== EGD2, Nascent polypeptide-associated complex subunit alpha, Saccharomyces cerevisiae [P38879] ==

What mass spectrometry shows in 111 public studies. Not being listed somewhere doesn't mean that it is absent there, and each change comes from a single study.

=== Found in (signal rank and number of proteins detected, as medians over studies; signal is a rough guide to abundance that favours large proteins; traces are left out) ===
- colonies; #110 of 2500 (1 study)
- cultured cells; #190 of 2800 (96 studies, middle half 140 to 310)
- meiotic cells; #290 of 2600 (1 study)
- yeast bread (Triticum aestivum with Saccharomyces cerevisiae); #460 of 1400 (1 study)

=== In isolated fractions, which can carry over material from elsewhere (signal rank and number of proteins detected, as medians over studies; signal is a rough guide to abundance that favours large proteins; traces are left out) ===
- cultured cells, crude membranes; #76 of 3500 (1 study)
- cultured cells, 78,000 g pellet; #80 of 2800 (1 study)
- cultured cells, 24,000 g pellet; #89 of 3400 (1 study)
- cultured cells, 12,000 g pellet; #110 of 3600 (1 study)
- cultured cells, insoluble fraction; #120 of 3000 (2 studies, 83 to 160)
- cultured cells, cytosol; #120 of 2600 (1 study)
- cultured cells, 1,000 g pellet; #160 of 3900 (1 study)
- cultured cells, 6,000 g pellet; #180 of 4000 (1 study)
- cultured cells, 3,000 g pellet; #200 of 3900 (1 study)
- cultured cells, monosome fraction F1; #100 of 1000 (1 study)
- cultured cells, polysome fraction F2 (disomes); #100 of 920 (1 study)
- cultured cells, size-exclusion fraction 6 (high molecular weight); #83 of 580 (1 study)
- cultured cells, size-exclusion fraction 5 (high molecular weight); #90 of 610 (1 study)
- cultured cells, polysome fraction F3; #110 of 840 (1 study)
- cultured cells, nucleus; #220 of 3300 (1 study)
- cultured cells, heavy polysome fraction F5; #100 of 680 (1 study)
- cultured cells, polysome fraction F4; #110 of 810 (1 study)
- cultured cells, soluble fraction; #200 of 2200 (4 studies, 89 to 500)
- cultured cells, ribosomes; #310 of 1900 (1 study)
- cultured cells, vacuolar membrane; #440 of 2600 (1 study)
- cultured cells, mitochondria; #480 of 2900 (4 studies, 400 to 760)
- cultured cells, vacuoles; #470 of 2000 (1 study)
- cultured cells, chromatin; #1200 of 4000 (1 study)

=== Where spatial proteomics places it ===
- cytosol; yeast cells

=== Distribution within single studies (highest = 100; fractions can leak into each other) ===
- fractions of cultured cells: crude membranes 100, whole 52, ER membranes, Rtn1 immunoisolation 19, carbonate-washed membranes 6
- fractions of cultured cells: 78,000 g pellet 100, 24,000 g pellet 40, cytosol 28, 12,000 g pellet 21, down to 6,000 g pellet 12

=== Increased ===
- 42 °C for 30 min vs 25 °C — Saccharomyces cerevisiae cultures (total lysate) — 6.5-fold (n=3)
- 10 mM 3-AT (15 min) vs untreated, monosome fraction — sucrose gradient fractions of formaldehyde-crosslinked cytoplasmic extracts from Saccharomyces cerevisiae BY4741 cells — 2-fold (n=4)

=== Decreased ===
- nitrogen limitation (C/N 30) vs carbon limitation — Saccharomyces cerevisiae chemostat cultures at dilution rate 0.2 per hour — 1.7-fold (n=2)
- nitrogen limitation (C/N 50) vs carbon limitation — Saccharomyces cerevisiae chemostat cultures at dilution rate 0.2 per hour — 1.9-fold (n=2)
- NatA knockout vs wild type, both grown on glycerol — BY4741 yeast cells — 1.7-fold (n=3)
- 42 °C for 60 min vs 25 °C, Hsf1-depleted Msn2/4-deleted cells — Saccharomyces cerevisiae cells — 4.1-fold (n=3)
- 37 °C for 60 min vs 25 °C, Hsf1-depleted Msn2/4-deleted cells — Saccharomyces cerevisiae cells — 1.7-fold (n=3)
- Hsf1 depletion with Msn2/Msn4 deletion vs wild type, at 37 °C for 60 min — Saccharomyces cerevisiae cells — 2.9-fold (n=3)
- 42 °C for 30 min vs 25 °C, Hsf1-depleted Msn2/4-deleted cells — Saccharomyces cerevisiae anchor-away strain cells — 1.8-fold (n=3)

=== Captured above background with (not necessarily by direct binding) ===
- Myc-tagged wild-type Stm1 pull-down vs control pull-down — anti-Myc pull-downs from Saccharomyces cerevisiae cells — quantified only in Stm1 WT (n=3)
- Myc-tagged N-terminal deletion Stm1 pull-down vs control pull-down — anti-Myc pull-downs from Saccharomyces cerevisiae cells — quantified only in Stm1 deltaN (n=3)

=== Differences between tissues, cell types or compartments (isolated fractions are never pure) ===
- Elo3-isolated ER membranes vs whole cell lysate — Saccharomyces cerevisiae cells expressing Elo3 bait grown in SCD complete medium — 7.5-fold lower (n=3)
- Rtn1-isolated ER membranes vs whole cell lysate — Saccharomyces cerevisiae cells expressing Rtn1 bait grown in SCD complete medium — 5.3-fold lower (n=3)

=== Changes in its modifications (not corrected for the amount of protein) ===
- S2 phosphorylation (P38879): nitrogen starvation vs exponential growth, wild type — Saccharomyces cerevisiae wild-type cells grown in synthetic dextrose complete medium — 1.6-fold lower (n=6)